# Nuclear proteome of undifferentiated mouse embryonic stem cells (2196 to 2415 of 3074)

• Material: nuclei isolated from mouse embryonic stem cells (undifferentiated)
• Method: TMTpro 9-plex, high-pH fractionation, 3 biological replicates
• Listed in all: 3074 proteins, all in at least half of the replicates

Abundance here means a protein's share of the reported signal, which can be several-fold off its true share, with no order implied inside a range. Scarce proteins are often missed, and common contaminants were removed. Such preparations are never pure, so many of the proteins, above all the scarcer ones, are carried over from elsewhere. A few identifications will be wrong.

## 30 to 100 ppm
• Actr6, Actin-related protein 6
• Brms1l, Breast cancer metastasis-suppressor 1-like protein: annotated in: nucleus
• Cfdp1, Craniofacial development protein 1: annotated in: chromosome and centromere
• Chd3, DNA helicase
• Cibar1, CBY1-interacting BAR domain-containing protein 1: annotated in: cytoplasm and cytoskeleton
• Crip2, Cysteine-rich protein 2
• Csnk2a1, Casein kinase II subunit alpha: annotated in: nucleus
• Dsp, Desmoplakin: annotated in: cell junction and desmosome
• Eci2, Enoyl-CoA delta isomerase 2: annotated in: mitochondrion and peroxisome
• Enoph1, Enolase-phosphatase E1: annotated in: cytoplasm and nucleus
• Foxo1, Forkhead box protein O1: annotated in: cytoplasm and nucleus
• Hmg20a, High mobility group protein 20A: annotated in: nucleus
• Idi1, Isopentenyl-diphosphate Delta-isomerase 1: annotated in: peroxisome
• Kat5, Histone acetyltransferase
• Klf12, Krueppel-like factor 12: annotated in: nucleus
• Knl1, Outer kinetochore KNL1 complex subunit KNL1: annotated in: nucleus and chromosome
• Lap3, Cytosol aminopeptidase: annotated in: cytoplasm
• Lasp1, LIM and SH3 domain protein 1: annotated in: cytoplasm and cell cortex
• Mark2, Non-specific serine/threonine protein kinase
• Mars1, Methionine--tRNA ligase, cytoplasmic
• Mgmt, Methylated-DNA--protein-cysteine methyltransferase: annotated in: nucleus
• Mnat1, CDK-activating kinase assembly factor MAT1: annotated in: nucleus
• Mtx1, Metaxin-1: annotated in: mitochondrion
• Ndel1, Nuclear distribution protein nudE-like 1: annotated in: cytoplasm and cytoskeleton
• Nfxl1, Nuclear transcription factor, X-box-binding-like 1
• Pdia6, Protein disulfide-isomerase A6
• Pip4k2b, Phosphatidylinositol 5-phosphate 4-kinase type-2 beta: annotated in: endoplasmic reticulum and cell membrane
• Plcb4, 1-phosphatidylinositol 4,5-bisphosphate phosphodiesterase
• Plekhg3, Pleckstrin homology domain-containing family G member 3: annotated in: cytoplasm and cytoskeleton
• Rab1a, RAB1A, member RAS oncogene family
• Ralb, Ras-related protein Ral-B: annotated in: cell membrane and midbody
• Rbm15b, Putative RNA-binding protein 15B: annotated in: nucleus and nucleoplasm
• Rpl34, Large ribosomal subunit protein eL34: annotated in: cytoplasm and cytosol
• Samm50, Sorting and assembly machinery component 50 homolog: annotated in: mitochondrion and cytoplasm
• Sco1, Protein SCO1 homolog, mitochondrial: annotated in: mitochondrion
• Sec23a, Protein transport protein SEC23
• Sephs1, Selenide, water dikinase 1: annotated in: cell membrane and nucleus
• Snrpc, U1 small nuclear ribonucleoprotein C: annotated in: nucleus
• Snx6, Sorting nexin-6
• Spats2, Spermatogenesis-associated serine-rich protein 2
• Spta1, Spectrin alpha chain, erythrocytic 1: annotated in: cytoplasm and cytoskeleton
• Ung, Uracil-DNA glycosylase: annotated in: mitochondrion and nucleus
• Wdr74, WD repeat-containing protein 74: annotated in: nucleus and nucleolus
• Zfp960, Zinc finger protein 960
• Znf654, Zinc finger protein 654: annotated in: nucleus

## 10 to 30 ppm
• 4930522L14Rik, RIKEN cDNA 4930522L14 gene
• Abl1, Tyrosine-protein kinase ABL1: annotated in: cytoplasm and cytoskeleton
• Acat2, Acetyl-CoA acetyltransferase, cytosolic
• Acsl3, Long-chain-fatty-acid--CoA ligase 3
• Afap1, Actin filament-associated protein 1
• Aff4, AF4/FMR2 family member 4: annotated in: nucleus and chromosome
• Aldh7a1, Alpha-aminoadipic semialdehyde dehydrogenase
• Aldh9a1, 4-trimethylaminobutyraldehyde dehydrogenase: annotated in: cytoplasm and cytosol
• Alg13, Ubiquitinyl hydrolase 1
• Anapc16, Anaphase-promoting complex subunit 16
• Ankrd26, Ankyrin repeat domain-containing protein 26
• Ap2m1, AP-2 complex subunit mu: annotated in: cell membrane and membrane
• Arnt, Aryl hydrocarbon receptor nuclear translocator: annotated in: nucleus
• Atp6v1h, V-type proton ATPase subunit H: annotated in: cytoplasmic vesicle and clathrin-coated vesicle membrane
• Atr, Non-specific serine/threonine protein kinase
• Atxn2, Ataxin-2: annotated in: cytoplasm
• Babam2, BRCA1-A complex subunit BRE
• Brms1, Breast cancer metastasis-suppressor 1 homolog: annotated in: nucleus and cytoplasm
• Brpf3, Bromodomain and PHD finger-containing protein 3: annotated in: nucleus
• Cactin, Splicing factor Cactin: annotated in: nucleus and cytoplasm
• Camsap3, Calmodulin-regulated spectrin-associated protein 3: annotated in: cytoplasm and cytoskeleton
• Cbr1, Carbonyl reductase [NADPH] 1: annotated in: cytoplasm
• Ccdc47, PAT complex subunit CCDC47: annotated in: endoplasmic reticulum and rough endoplasmic reticulum membrane
• Cdc6, Cell division control protein 6 homolog: annotated in: nucleus and cytoplasm
• Cdca3, Cell division cycle-associated protein 3: annotated in: cytoplasm and cytosol
• Cdyl, Chromodomain Y-like protein: annotated in: nucleus and chromosome
• Cenpk, Centromere protein K
• Chd6, Chromodomain-helicase-DNA-binding protein 6: annotated in: nucleus and nucleoplasm
• Chmp5, Charged multivesicular body protein 5: annotated in: cytoplasm and cytosol
• Cinp, Cyclin-dependent kinase 2-interacting protein
• Cks2, Cyclin-dependent kinases regulatory subunit 2
• Clspn, Claspin: annotated in: nucleus
• Cltb, Clathrin light chain B: annotated in: cytoplasmic vesicle membrane and membrane
• Cobl, Protein cordon-bleu
• Cops4, COP9 signalosome complex subunit 4: annotated in: cytoplasm and nucleus
• Cops7a, COP9 signalosome complex subunit 7a: annotated in: cytoplasm and nucleus
• Crkl, Crk-like protein
• Ctsd, Cathepsin D: annotated in: lysosome and melanosome
• Cul2, Cullin-2
• Cyfip1, Cytoplasmic FMR1-interacting protein
• Dbi, Acyl-CoA-binding protein: annotated in: endoplasmic reticulum and Golgi
• Dhx38, RNA helicase
• Dnajb1, DnaJ homolog subfamily B member 1: annotated in: cytoplasm and nucleus
• Dnajc15, DnaJ homolog subfamily C member 15: annotated in: mitochondrion
• Dynlt1a, Dynein light chain Tctex-type 1A
• E2f5, Transcription factor E2F5: annotated in: nucleus
• Eif2b3, Eukaryotic translation initiation factor 2B, subunit 3
• Eif2d, Eukaryotic translation initiation factor 2D
• Eloa, Elongin-A: annotated in: nucleus
• Eml4, Echinoderm microtubule-associated protein-like 4
• Epb41, Protein 4.1
• Exosc4, Exosome complex component RRP41: annotated in: cytoplasm and nucleus
• Flnc, Filamin-C: annotated in: cytoplasm and membrane
• Foxn3, Forkhead box protein N3: annotated in: nucleus
• Fscn1, Fascin: annotated in: cytoplasm and cytosol
• Gapvd1, GTPase-activating protein and VPS9 domain-containing protein 1: annotated in: membrane and endosome
• Gcfc2, Intron Large complex component GCFC2: annotated in: nucleus and nucleoplasm
• Gemin4, Gem (Nuclear organelle) associated protein 4
• Get3, ATPase GET3: annotated in: cytoplasm and endoplasmic reticulum
• Gm11214, Predicted gene 11214
• Gm14443, Predicted gene 14443
• Gpatch8, G patch domain-containing protein 8
• Grk2, G protein-coupled receptor kinase
• Gsr, Glutathione reductase, mitochondrial: annotated in: mitochondrion and cytoplasm
• Gstp1, GST class-pi
• Haus7, HAUS augmin-like complex subunit 7: annotated in: cytoplasm and cytoskeleton
• Hmces, Abasic site processing protein HMCES: annotated in: chromosome
• Hmga2, High mobility group protein HMGI-C: annotated in: nucleus
• Hsd17b4, Peroxisomal multifunctional enzyme type 2: annotated in: peroxisome
• Iars1, Isoleucine--tRNA ligase, cytoplasmic: annotated in: cytoplasm and cytosol
• Ikzf5, Zinc finger protein Pegasus: annotated in: nucleus
• Impdh2, Inosine-5'-monophosphate dehydrogenase 2: annotated in: cytoplasm and nucleus
• Ipo9, Importin-9
• Kat2a, Histone acetyltransferase
• Kat2b, Histone acetyltransferase KAT2B: annotated in: nucleus and cytoplasm
• Klc2, Kinesin light chain
• Klf16, Krueppel-like factor 16: annotated in: nucleus
• Ldhb, L-lactate dehydrogenase
• Lemd3, Inner nuclear membrane protein Man1
• Lin37, Protein lin-37 homolog
• Mecr, Enoyl-[acyl-carrier-protein] reductase, mitochondrial: annotated in: mitochondrion
• Med17, Mediator of RNA polymerase II transcription subunit 17: annotated in: nucleus
• Mrfap1, MORF4 family-associated protein 1: annotated in: nucleus and cytoplasm
• Mrpl41, Large ribosomal subunit protein mL41: annotated in: mitochondrion
• Mrps35, Small ribosomal subunit protein mS35: annotated in: mitochondrion
• Mtcl1, Microtubule cross-linking factor 1: annotated in: lateral cell membrane and apical cell membrane
• Mtpap, Poly(A) RNA polymerase, mitochondrial
• Naa16, N-alpha-acetyltransferase 16, NatA auxiliary subunit
• Ncor2, Nuclear receptor corepressor 2: annotated in: nucleus
• Nefl, Neurofilament light polypeptide: annotated in: cell projection and axon
• Nf2, Merlin
• Nol4l, Nucleolar protein 4-like
• Nop9, Nucleolar protein 9
• Npc2, NPC intracellular cholesterol transporter 2: annotated in: secreted and endoplasmic reticulum
• Npepps, Aminopeptidase
• Nudcd2, NudC domain-containing protein 2: annotated in: chromosome and centromere
• Nufip1, FMR1-interacting protein NUFIP1: annotated in: nucleus
• Otub1, Ubiquitinyl hydrolase 1
• Otud6b, Deubiquitinase OTUD6B
• Park7, Parkinson disease protein 7 homolog: annotated in: cell membrane and cytoplasm
• Pbx3, Pre-B-cell leukemia transcription factor 3: annotated in: nucleus
• Pcx, Pyruvate carboxylase
• Pcyt1a, Choline-phosphate cytidylyltransferase A: annotated in: cytoplasm and cytosol
• Pdcd6ip, Programmed cell death 6-interacting protein: annotated in: cytoplasm and cytosol
• Pdhb, Pyruvate dehydrogenase E1 component subunit beta, mitochondrial: annotated in: mitochondrion
• Pdzd4, PDZ domain-containing protein 4
• Phb2, Prohibitin-2: annotated in: mitochondrion and cytoplasm
• Phf20l1, PHD finger protein 20-like protein 1
• Phf21a, PHD finger protein 21A
• Phf8, Histone lysine demethylase PHF8: annotated in: nucleus and nucleolus
• Pip4k2a, Phosphatidylinositol 5-phosphate 4-kinase type-2 alpha: annotated in: cell membrane and nucleus
• Pitpnb, Phosphatidylinositol transfer protein beta isoform
• Plod3, Multifunctional procollagen lysine hydroxylase and glycosyltransferase LH3: annotated in: rough endoplasmic reticulum and endoplasmic reticulum
• Pole3, DNA polymerase epsilon subunit 3
• Polr2h, DNA-directed RNA polymerases I, II, and III subunit RPABC3
• Pop1, Processing of precursor 1, ribonuclease P/MRP family, (S. cerevisiae)
• Pot1, Protection of telomeres protein 1: annotated in: nucleus and chromosome
• Pou3f1, POU domain, class 3, transcription factor 1: annotated in: nucleus
• Ppm1g, Protein phosphatase 1G: annotated in: nucleus and membrane
• Ppp1r14a, Protein phosphatase 1 regulatory subunit 14A: annotated in: cytoplasm
• Ppp1r2, Protein phosphatase inhibitor 2
• Ppp1r7, Protein phosphatase 1 regulatory subunit 7: annotated in: nucleus
• Psmc5, 26S proteasome regulatory subunit 8
• Psme3ip1, PSME3-interacting protein: annotated in: nucleus
• Ptpn6, Tyrosine-protein phosphatase non-receptor type 6: annotated in: cytoplasm and nucleus
• Q5XFZ0, UPF0711 protein C18orf21 homolog
• Rab5c, Ras-related protein Rab-5C: annotated in: cell membrane and early endosome membrane
• Rbm22, Pre-mRNA-splicing factor RBM22: annotated in: nucleus and cytoplasm
• Rbm31y, RNA-binding motif 31, Y-linked
• Rcor3, REST corepressor 3
• Rnh1, Ribonuclease inhibitor
• Rpl37, Large ribosomal subunit protein eL37: annotated in: cytoplasm
• Samd4b, Protein Smaug homolog 2
• Septin10, Septin-10: annotated in: cytoplasm and cytoskeleton
• Septin6, Septin-6: annotated in: cytoplasm and cytoskeleton
• Setx, Probable helicase senataxin: annotated in: nucleus and nucleoplasm
• Sh3bp1, SH3 domain-binding protein 1
• Sin3b, Paired amphipathic helix protein Sin3b: annotated in: nucleus
• Sipa1l3, Signal-induced proliferation-associated 1-like protein 3: annotated in: apical cell membrane
• Slc25a4, ADP/ATP translocase 1: annotated in: mitochondrion and membrane
• Slf2, SMC5-SMC6 complex localization factor protein 2: annotated in: nucleus and pml body
• Smarcal1, SWI/SNF-related matrix-associated actin-dependent regulator of chromatin subfamily A-like protein 1: annotated in: nucleus
• Snd1, Staphylococcal nuclease domain-containing protein 1: annotated in: cytoplasm and nucleus
• Spag5, Sperm-associated antigen 5: annotated in: cytoplasm and cytoskeleton
• Spin1, Spindlin-1: annotated in: nucleus and cytoplasm
• Stk10, Serine/threonine-protein kinase 10: annotated in: cell membrane
• Sun1, SUN domain-containing protein 1: annotated in: nucleus and cytoplasmic vesicle
• Taf4, TATA-box-binding protein-associated factor 4
• Taf5, Transcription initiation factor TFIID subunit 5
• Tcf12, Transcription factor 12
• Timm8a1, Mitochondrial import inner membrane translocase subunit Tim8 A: annotated in: mitochondrion
• Tpp2, Tripeptidyl-peptidase 2: annotated in: cytoplasm and nucleus
• Trappc3, Trafficking protein particle complex subunit 3: annotated in: Golgi and endoplasmic reticulum
• Trmt112, Multifunctional methyltransferase subunit TRM112-like protein: annotated in: nucleus and nucleoplasm
• Trps1, Zinc finger transcription factor Trps1
• Tsg101, Tumor susceptibility gene 101 protein: annotated in: cytoplasm and early endosome membrane
• Twf1, Twinfilin-1: annotated in: cytoplasm and cytoskeleton
• Uba2, SUMO-activating enzyme subunit 2: annotated in: cytoplasm and nucleus
• Ufd1, Ubiquitin recognition factor in ER-associated degradation protein 1: annotated in: nucleus and cytoplasm
• Ufm1, Ubiquitin-fold modifier 1
• Usp9x, Ubiquitinyl hydrolase 1
• Utf1, Undifferentiated embryonic cell transcription factor 1: annotated in: nucleus
• Vezf1, Vascular endothelial zinc finger 1
• Vma22, Vacuolar ATPase assembly protein VMA22: annotated in: endosome and lysosome
• Xrn1, 5'-3' exoribonuclease 1
• Yes1, Tyrosine-protein kinase Yes: annotated in: cell membrane and cytoplasm
• Ythdc2, 3'-5' RNA helicase YTHDC2: annotated in: cytoplasm and perinuclear region
• Zcchc7, Zinc finger CCHC domain-containing protein 7: annotated in: nucleus and nucleolus
• Zfhx2, Zinc finger homeobox protein 2: annotated in: nucleus
• Zfp362, Zinc finger protein 362
• Zfp444, Zinc finger protein 444
• Zfp7, Zinc finger protein 7
• Zfp91, E3 ubiquitin-protein ligase ZFP91: annotated in: nucleus
• Znf22, Zinc finger protein 22: annotated in: nucleus
• Znf319, Zinc finger protein 319: annotated in: nucleus